# 2-Methylbutyrylcarnitine

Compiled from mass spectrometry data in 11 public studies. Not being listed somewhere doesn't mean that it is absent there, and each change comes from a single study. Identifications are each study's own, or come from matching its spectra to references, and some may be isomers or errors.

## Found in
left ventricle (Homo sapiens)	3 studies
right ventricle (Homo sapiens)	2 studies
blood serum (Mus musculus)	2 studies
blood serum (Homo sapiens)	1 study
right atrium (Homo sapiens)	1 study
liver (Macaca fascicularis)	1 study
hepatic portal vein serum (Macaca fascicularis)	1 study
bone marrow (Mus musculus)	1 study
macrophages (Mus musculus)	1 study
heart (Mus musculus)	1 study
liver (Mus musculus)	1 study
feces (Mus musculus)	1 study
feces (Mus musculus with Limosilactobacillus reuteri)	1 study